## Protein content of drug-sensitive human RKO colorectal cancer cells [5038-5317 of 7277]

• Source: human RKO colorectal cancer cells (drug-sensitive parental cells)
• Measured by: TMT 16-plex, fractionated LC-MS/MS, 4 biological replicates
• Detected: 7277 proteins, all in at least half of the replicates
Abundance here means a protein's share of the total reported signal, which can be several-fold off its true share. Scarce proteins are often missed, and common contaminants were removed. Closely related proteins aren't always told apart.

Leukocyte surface antigen CD47 (CD47): 6.9 ppm; Tubulin polymerization-promoting protein (TPPP): 6.9 ppm; mRNA-decapping enzyme 1A (DCP1A): 6.9 ppm; Trafficking protein particle complex subunit 9 (TRAPPC9): 6.9 ppm; Rho guanine nucleotide exchange factor 10 (ARHGEF10): 6.9 ppm; Calcium-binding and coiled-coil domain-containing protein 2 (CALCOCO2): 6.9 ppm; Transcription initiation factor IIA subunit 1 (GTF2A1): 6.9 ppm; COX assembly mitochondrial protein 2 homolog (CMC2): 6.9 ppm; Nucleoporin NUP42 (NUP42): 6.9 ppm; Galectin-related protein (LGALSL): 6.9 ppm; RING finger protein 145 (RNF145): 6.8 ppm; Ribonuclease P protein subunit p29 (POP4): 6.8 ppm; Bromodomain and PHD finger-containing protein 3 (BRPF3): 6.8 ppm; Hepatocyte growth factor (HGF): 6.8 ppm; Tyrosine-protein phosphatase non-receptor type 9 (PTPN9): 6.8 ppm; Nuclear nucleic acid-binding protein C1D (C1D): 6.8 ppm; Protein zyg-11 homolog B (ZYG11B): 6.8 ppm.
Sodium/potassium-transporting ATPase subunit beta-1 (ATP1B1): 6.8 ppm; Protein dpy-30 homolog (DPY30): 6.8 ppm; Cleavage and polyadenylation specificity factor subunit 4 (CPSF4): 6.8 ppm; Transmembrane protein 87B (TMEM87B): 6.8 ppm; Sec1 family domain-containing protein 2 (SCFD2): 6.8 ppm; Speckle targeted PIP5K1A-regulated poly(A) polymerase (TUT1): 6.8 ppm; Muscleblind-like protein 3 (MBNL3): 6.8 ppm; Sprouty-related, EVH1 domain-containing protein 2 (SPRED2): 6.8 ppm; Adaptin ear-binding coat-associated protein 1 (NECAP1): 6.8 ppm; Maestro heat-like repeat-containing protein family member 1 (MROH1): 6.8 ppm; Prolyl 3-hydroxylase 2 (P3H2): 6.8 ppm; Zinc finger protein 131 (ZNF131): 6.8 ppm; Glucocorticoid modulatory element-binding protein 2 (GMEB2): 6.8 ppm; Kinetochore-associated protein 1 (KNTC1): 6.7 ppm; tRNA N(3)-cytidine methyltransferase METTL8, mitochondrial (METTL8): 6.7 ppm; Ras-related protein Rab-6C (RAB6C): 6.7 ppm; TBC1 domain family member 17 (TBC1D17): 6.7 ppm.
Thioredoxin reductase-like selenoprotein T (SELENOT): 6.7 ppm; Pseudouridine-5'-phosphatase (PUDP): 6.7 ppm; Retinoid-inducible serine carboxypeptidase (SCPEP1): 6.7 ppm; Rho guanine nucleotide exchange factor 40 (ARHGEF40): 6.7 ppm; STAGA complex 65 subunit gamma (SUPT7L): 6.7 ppm; Probable E3 ubiquitin-protein ligase HERC1 (HERC1): 6.7 ppm; EGF domain-specific O-linked N-acetylglucosamine transferase (EOGT): 6.7 ppm; Cysteine-rich motor neuron 1 protein (CRIM1): 6.7 ppm; Septin-5 (SEPTIN5): 6.7 ppm; Coiled-coil domain-containing protein 71L (CCDC71L): 6.7 ppm; Zinc finger protein with KRAB and SCAN domains 1 (ZKSCAN1): 6.7 ppm; Glucose-6-phosphate exchanger SLC37A4 (SLC37A4): 6.7 ppm; HIG1 domain family member 1A, mitochondrial (HIGD1A): 6.6 ppm; EH domain-containing protein 2 (EHD2): 6.6 ppm; Biogenesis of lysosome-related organelles complex 1 subunit 5 (BLOC1S5): 6.6 ppm; Coiled-coil domain-containing protein 174 (CCDC174): 6.6 ppm; Ribonuclease P/MRP protein subunit POP5 (POP5): 6.6 ppm.
Sphingosine-1-phosphate phosphatase 1 (SGPP1): 6.6 ppm; Inositol polyphosphate-4-phosphatase type I A (INPP4A): 6.6 ppm; E3 ubiquitin-protein ligase RNF181 (RNF181): 6.6 ppm; Coilin (COIL): 6.6 ppm; Cell division cycle 7-related protein kinase (CDC7): 6.6 ppm; Tumor necrosis factor alpha-induced protein 2 (TNFAIP2): 6.6 ppm; Pleckstrin homology-like domain family B member 1 (PHLDB1): 6.6 ppm; Outer kinetochore KNL1 complex subunit KNL1 (KNL1): 6.6 ppm; U6 snRNA (guanine-N(2))-methyltransferase THUMPD2 (THUMPD2): 6.6 ppm; Endoplasmic reticulum metallopeptidase 1 (ERMP1): 6.6 ppm; Uridine-cytidine kinase-like 1 (UCKL1): 6.6 ppm; Ecotropic viral integration site 5 protein homolog (EVI5): 6.6 ppm; Protein FRA10AC1 (FRA10AC1): 6.5 ppm; Ceramide synthase 2 (CERS2): 6.5 ppm; RanBP-type and C3HC4-type zinc finger-containing protein 1 (RBCK1): 6.5 ppm; Rhomboid domain-containing protein 2 (RHBDD2): 6.5 ppm; Protein LRATD2 (LRATD2): 6.5 ppm.
CCR4-NOT transcription complex subunit 7 (CNOT7): 6.5 ppm; Esterase OVCA2 (OVCA2): 6.5 ppm; mRNA (2'-O-methyladenosine-N(6)-)-methyltransferase (PCIF1): 6.5 ppm; Centrosomal protein 43 (CEP43): 6.5 ppm; Aftiphilin (AFTPH): 6.5 ppm; Agrin (AGRN): 6.5 ppm; UDP-glucuronic acid decarboxylase 1 (UXS1): 6.5 ppm; E3 ubiquitin-protein ligase DTX3L (DTX3L): 6.5 ppm; Cardiolipin synthase (CMP-forming) (CRLS1): 6.4 ppm; Endosome-associated-trafficking regulator 1 (ENTR1): 6.4 ppm; Fatty acyl-CoA reductase 1 (FAR1): 6.4 ppm; Beta-1,4-galactosyltransferase 7 (B4GALT7): 6.4 ppm; Catenin beta-1 (CTNNB1): 6.4 ppm; Cilia- and flagella-associated protein 97 (CFAP97): 6.4 ppm; tRNA (carboxymethyluridine(34)-5-O)-methyltransferase ALKBH8 (ALKBH8): 6.4 ppm; Starch-binding domain-containing protein 1 (STBD1): 6.4 ppm; Zinc finger CCHC domain-containing protein 3 (ZCCHC3): 6.4 ppm.
Transmembrane protein 168 (TMEM168): 6.4 ppm; ATR-interacting protein (ATRIP): 6.4 ppm; Integrin beta-1-binding protein 1 (ITGB1BP1): 6.4 ppm; Mediator of RNA polymerase II transcription subunit 14 (MED14): 6.4 ppm; Glypican-1 (GPC1): 6.4 ppm; SHC SH2 domain-binding protein 1 (SHCBP1): 6.4 ppm; Zinc finger protein ZFAT (ZFAT): 6.4 ppm; Methyl-CpG-binding domain protein 4 (MBD4): 6.4 ppm; COMM domain-containing protein 9 (COMMD9): 6.4 ppm; GA-binding protein alpha chain (GABPA): 6.4 ppm; Zinc transporter ZIP10 (SLC39A10): 6.4 ppm; ETS domain-containing protein Elk-1 (ELK1): 6.4 ppm; UBX domain-containing protein 2B (UBXN2B): 6.4 ppm; Arf-GAP with Rho-GAP domain, ANK repeat and PH domain-containing protein 3 (ARAP3): 6.4 ppm; Sodium/hydrogen exchanger 1 (SLC9A1): 6.4 ppm; Probable ATP-dependent RNA helicase DDX59 (DDX59): 6.4 ppm; Lipoyl synthase, mitochondrial (LIAS): 6.4 ppm.
Lysine-specific demethylase 4A (KDM4A): 6.4 ppm; Protein phosphatase EYA3 (EYA3): 6.3 ppm; Cell cycle checkpoint protein RAD1 (RAD1): 6.3 ppm; 1-acyl-sn-glycerol-3-phosphate acyltransferase gamma (AGPAT3): 6.3 ppm; Tetraspanin-6 (TSPAN6): 6.3 ppm; Protein C-ets-1 (ETS1): 6.3 ppm; Interferon gamma receptor 1 (IFNGR1): 6.3 ppm; Endoribonuclease Dicer (DICER1): 6.3 ppm; Guanosine-3',5'-bis(diphosphate) 3'-pyrophosphohydrolase MESH1 (HDDC3): 6.3 ppm; 40S small subunit processome assembly factor 1 (FSAF1): 6.3 ppm; Solute carrier family 25 member 44 (SLC25A44): 6.3 ppm; Inhibitor of growth protein 5 (ING5): 6.3 ppm; Moesin (MSN): 6.3 ppm; BLOC-2 complex member HPS3 (HPS3): 6.3 ppm; GTPase Era, mitochondrial (ERAL1): 6.3 ppm; AT-rich interactive domain-containing protein 4B (ARID4B): 6.3 ppm; N-acetyltransferase ESCO2 (ESCO2): 6.3 ppm.
Phosphorylase b kinase regulatory subunit alpha, liver isoform (PHKA2): 6.3 ppm; Ras-related protein Rab-33B (RAB33B): 6.3 ppm; Serine/threonine-protein kinase 35 (STK35): 6.2 ppm; Ras association domain-containing protein 7 (RASSF7): 6.2 ppm; Calcium-independent phospholipase A2-gamma (PNPLA8): 6.2 ppm; Inositol-trisphosphate 3-kinase A (ITPKA): 6.2 ppm; Large neutral amino acids transporter small subunit 3 (SLC43A1): 6.2 ppm; Nuclear receptor subfamily 2 group F member 6 (NR2F6): 6.2 ppm; Neurosecretory protein VGF (VGF): 6.2 ppm; Pleckstrin homology-like domain family A member 1 (PHLDA1): 6.2 ppm; NAD-dependent protein deacetylase sirtuin-7 (SIRT7): 6.2 ppm; GDP-fucose protein O-fucosyltransferase 2 (POFUT2): 6.2 ppm; Uncharacterized protein C6orf47 (C6orf47): 6.2 ppm; Microtubule nucleation factor SSNA1 (SSNA1): 6.2 ppm; Tyrosine-protein kinase Fer (FER): 6.2 ppm; Mitochondrial protein C2orf69 (C2orf69): 6.2 ppm; Epidermal growth factor receptor kinase substrate 8 (EPS8): 6.2 ppm.
Pyridine nucleotide-disulfide oxidoreductase domain-containing protein 1 (PYROXD1): 6.2 ppm; GDNF-inducible zinc finger protein 1 (GZF1): 6.2 ppm; G-protein coupled receptor-associated protein LMBRD2 (LMBRD2): 6.2 ppm; Bcl2-associated agonist of cell death (BAD): 6.2 ppm; GTP-binding protein 8 (GTPBP8): 6.2 ppm; Zinc finger FYVE domain-containing protein 26 (ZFYVE26): 6.2 ppm; Band 4.1-like protein 1 (EPB41L1): 6.2 ppm; Coiled-coil domain-containing protein 186 (CCDC186): 6.2 ppm; Caspase recruitment domain-containing protein 19 (CARD19): 6.1 ppm; Zinc finger FYVE domain-containing protein 1 (ZFYVE1): 6.1 ppm; Zinc finger and BTB domain-containing protein 7A (ZBTB7A): 6.1 ppm; Small ribosomal subunit protein uS12m (MRPS12): 6.1 ppm; Transmembrane and ubiquitin-like domain-containing protein 1 (TMUB1): 6.1 ppm; Ras-related protein Rab-5A (RAB5A): 6.1 ppm; Occludin (OCLN): 6.1 ppm; Serine/threonine-protein kinase SIK3 (SIK3): 6.1 ppm; Cell cycle progression protein 1 (CCPG1): 6.1 ppm.
Chromodomain-helicase-DNA-binding protein 6 (CHD6): 6.1 ppm; Zinc finger protein 691 (ZNF691): 6.1 ppm; ER membrane protein complex subunit 3 (EMC3): 6.1 ppm; U6 snRNA-associated Sm-like protein LSm3 (LSM3): 6.1 ppm; Nonsense-mediated mRNA decay factor SMG5 (SMG5): 6.1 ppm; Serine/threonine-protein kinase BRSK2 (BRSK2): 6.1 ppm; Transcription initiation factor TFIID subunit 8 (TAF8): 6.1 ppm; DDB1- and CUL4-associated factor 6 (DCAF6): 6.1 ppm; NHS-like protein 3 (NHSL3): 6.1 ppm; Cytochrome c oxidase assembly protein COX16 homolog, mitochondrial (COX16): 6.1 ppm; tRNA (32-2'-O)-methyltransferase regulator THADA (THADA): 6.1 ppm; SIN3-HDAC complex-associated factor (SINHCAF): 6.1 ppm; DIS3-like exonuclease 1 (DIS3L): 6 ppm; Zinc finger protein 281 (ZNF281): 6 ppm; ER degradation-enhancing alpha-mannosidase-like protein 3 (EDEM3): 6 ppm; Protein MCM10 homolog (MCM10): 6 ppm; ADP-ribosylation factor-like protein 2-binding protein (ARL2BP): 6 ppm.
Myomegalin (PDE4DIP): 6 ppm; Constitutive coactivator of peroxisome proliferator-activated receptor gamma (FAM120B): 6 ppm; Uncharacterized protein C9orf40 (C9orf40): 6 ppm; Breast cancer anti-estrogen resistance protein 1 (BCAR1): 6 ppm; DNA topoisomerase I, mitochondrial (TOP1MT): 6 ppm; Chromodomain-helicase-DNA-binding protein 7 (CHD7): 6 ppm; Bis(5'-adenosyl)-triphosphatase ENPP4 (ENPP4): 6 ppm; LanC-like protein 2 (LANCL2): 6 ppm; Uncharacterized protein C1orf198 (C1orf198): 6 ppm; Glucose 1,6-bisphosphate synthase (PGM2L1): 6 ppm; Cell division cycle protein 23 homolog (CDC23): 6 ppm; Receptor tyrosine-protein kinase erbB-2 (ERBB2): 5.9 ppm; Inhibitor of Bruton tyrosine kinase (IBTK): 5.9 ppm; ATP synthase mitochondrial F1 complex assembly factor 2 (ATPAF2): 5.9 ppm; CREB-regulated transcription coactivator 2 (CRTC2): 5.9 ppm; PHD finger protein 20-like protein 1 (PHF20L1): 5.9 ppm; Cytosolic iron-sulfur assembly component 3 (CIAO3): 5.9 ppm.
Protein PET117 homolog, mitochondrial (PET117): 5.9 ppm; Shiftless antiviral inhibitor of ribosomal frameshifting protein (SHFL): 5.9 ppm; TLE family member 5 (TLE5): 5.9 ppm; Acyl-coenzyme A thioesterase MBLAC2 (MBLAC2): 5.9 ppm; Calcineurin-binding protein cabin-1 (CABIN1): 5.9 ppm; Alpha-globin transcription factor CP2 (TFCP2): 5.9 ppm; GATA zinc finger domain-containing protein 1 (GATAD1): 5.9 ppm; Zinc finger protein 808 (ZNF808): 5.9 ppm; E3 ubiquitin-protein ligase TRIM37 (TRIM37): 5.9 ppm; Cysteine and histidine-rich protein 1 (CYHR1): 5.9 ppm; Tumor necrosis factor receptor superfamily member 10D (TNFRSF10D): 5.9 ppm; Caveolin-1 (CAV1): 5.9 ppm; Forkhead box protein O3 (FOXO3): 5.9 ppm; Protein DGCR6 (DGCR6): 5.9 ppm; Bridge-like lipid transfer protein family member 2 (BLTP2): 5.8 ppm; Protein HIRA (HIRA): 5.8 ppm; ETS-related transcription factor Elf-2 (ELF2): 5.8 ppm.
Kin of IRRE-like protein 1 (KIRREL1): 5.8 ppm; Protein FAM32A (FAM32A): 5.8 ppm; Putative ATP-dependent DNA helicase DDX11-like protein 8 (DDX11L8): 5.8 ppm; Protein Shroom1 (SHROOM1): 5.8 ppm; Dedicator of cytokinesis protein 4 (DOCK4): 5.8 ppm; TATA box-binding protein-associated factor RNA polymerase I subunit B (TAF1B): 5.8 ppm; Metal transporter CNNM3 (CNNM3): 5.8 ppm; Ubiquitin carboxyl-terminal hydrolase 4 (USP4): 5.8 ppm; Vitamin K epoxide reductase complex subunit 1-like protein 1 (VKORC1L1): 5.8 ppm; RNA-binding motif, single-stranded-interacting protein 2 (RBMS2): 5.8 ppm; E3 ubiquitin-protein ligase Praja-2 (PJA2): 5.8 ppm; Protein FAN (NSMAF): 5.8 ppm; Mitochondrial enolase superfamily member 1 (ENOSF1): 5.8 ppm; ADP-ribose glycohydrolase OARD1 (OARD1): 5.8 ppm; Protein TMED8 (TMED8): 5.8 ppm; Zinc finger MYM-type protein 2 (ZMYM2): 5.8 ppm; FERM domain-containing protein 8 (FRMD8): 5.8 ppm.
Diphthine--ammonia ligase (DPH6): 5.8 ppm; Transcription termination factor 4, mitochondrial (MTERF4): 5.8 ppm; Zinc finger protein 136 (ZNF136): 5.8 ppm; Trafficking protein particle complex subunit 8 (TRAPPC8): 5.8 ppm; Cyanocobalamin reductase / alkylcobalamin dealkylase (MMACHC): 5.8 ppm; DnaJ homolog subfamily C member 16 (DNAJC16): 5.8 ppm; Mitochondrial ribosome-associated GTPase 1 (MTG1): 5.8 ppm; Putative hydroxypyruvate isomerase (HYI): 5.8 ppm; Autophagy-related protein 2 homolog B (ATG2B): 5.8 ppm; Stathmin-3 (STMN3): 5.7 ppm; Phosphoinositide 3-kinase adapter protein 1 (PIK3AP1): 5.7 ppm; Coiled-coil domain-containing protein 97 (CCDC97): 5.7 ppm; COMM domain-containing protein 5 (COMMD5): 5.7 ppm; Corepressor interacting with RBPJ 1 (CIR1): 5.7 ppm; Transmembrane protein 201 (TMEM201): 5.7 ppm; FHF complex subunit HOOK interacting protein 2A (FHIP2A): 5.7 ppm; SPRY domain-containing protein 7 (SPRYD7): 5.7 ppm.
Histone-lysine N-methyltransferase, H3 lysine-36 specific (NSD1): 5.7 ppm; UbiA prenyltransferase domain-containing protein 1 (UBIAD1): 5.7 ppm; Nucleus accumbens-associated protein 2 (NACC2): 5.7 ppm; E3 ubiquitin-protein ligase COP1 (COP1): 5.7 ppm; Probable ribonuclease ZC3H12C (ZC3H12C): 5.7 ppm; Protein Mis18-alpha (MIS18A): 5.7 ppm; Cytosolic iron-sulfur assembly component 2A (CIAO2A): 5.7 ppm; IQ calmodulin-binding motif-containing protein 1 (IQCB1): 5.7 ppm; Serine/threonine-protein kinase haspin (HASPIN): 5.7 ppm; Zinc finger protein 384 (ZNF384): 5.7 ppm; Regulator of telomere elongation helicase 1 (RTEL1): 5.7 ppm; Optic atrophy 3 protein (OPA3): 5.7 ppm; Zinc finger protein 346 (ZNF346): 5.7 ppm; PAXIP1-associated glutamate-rich protein 1 (PAGR1): 5.7 ppm; RNA-binding protein with multiple splicing (RBPMS): 5.7 ppm; TBC1 domain family member 22A (TBC1D22A): 5.6 ppm; N-acetylglucosamine-1-phosphodiester alpha-N-acetylglucosaminidase (NAGPA): 5.6 ppm.
Choline/ethanolamine kinase (CHKB): 5.6 ppm; Mitogen-activated protein kinase 8 (MAPK8): 5.6 ppm; Testis-expressed protein 2 (TEX2): 5.6 ppm; Transmembrane protein 181 (TMEM181): 5.6 ppm; Major facilitator superfamily domain-containing protein 9 (MFSD9): 5.6 ppm; Serine/threonine-protein phosphatase 6 regulatory ankyrin repeat subunit C (ANKRD52): 5.6 ppm; G2 and S phase-expressed protein 1 (GTSE1): 5.6 ppm; RILP-like protein 1 (RILPL1): 5.6 ppm; Ribonuclease 3 (DROSHA): 5.6 ppm; Metallothionein-1F (MT1F): 5.6 ppm; Numb-like protein (NUMBL): 5.6 ppm; PHD finger protein 1 (PHF1): 5.6 ppm; Mitogen-activated protein kinase-binding protein 1 (MAPKBP1): 5.6 ppm; Alpha-mannosidase 2 (MAN2A1): 5.6 ppm; Suppressor of tumorigenicity 7 protein (ST7): 5.5 ppm; Band 4.1-like protein 3 (EPB41L3): 5.5 ppm; Mitotic checkpoint serine/threonine-protein kinase BUB1 (BUB1): 5.5 ppm.
Vacuolar protein sorting-associated protein 37A (VPS37A): 5.5 ppm; Patatin-like phospholipase domain-containing protein 4 (PNPLA4): 5.5 ppm; U4/U6.U5 small nuclear ribonucleoprotein 27 kDa protein (SNRNP27): 5.5 ppm; Neuron navigator 2 (NAV2): 5.5 ppm; Transmembrane protein 237 (TMEM237): 5.5 ppm; Dehydrogenase/reductase SDR family member 4 (DHRS4): 5.5 ppm; Angiomotin-like protein 2 (AMOTL2): 5.5 ppm; Aurora kinase B (AURKB): 5.5 ppm.